Chlamydomonas reinhardtii CHLRE_12g533050v5 – CP-type G domain-containing protein

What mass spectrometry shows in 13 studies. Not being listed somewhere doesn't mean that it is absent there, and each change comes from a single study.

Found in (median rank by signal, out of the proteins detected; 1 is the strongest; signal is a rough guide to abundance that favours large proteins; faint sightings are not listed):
  cultured cells	no. 1300 of 2800 (12 studies, middle half 1000 to 1400)

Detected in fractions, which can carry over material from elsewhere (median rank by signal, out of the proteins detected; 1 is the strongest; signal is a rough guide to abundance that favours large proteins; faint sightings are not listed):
  cultured cells, membranes	no. 360 of 1800 (1 study)

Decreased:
  high light for 24 h vs normal light — Chlamydomonas reinhardtii cells grown photoautotrophically in TP medium (strains CC-124, CC-125 and CC-4375 IFT46::YFP) — 2.3-fold (n=12)
  very low CO2 (24 h) vs high CO2, in wild type — Chlamydomonas reinhardtii CC-4349 cells grown photoautotrophically — 1.6-fold (n=6)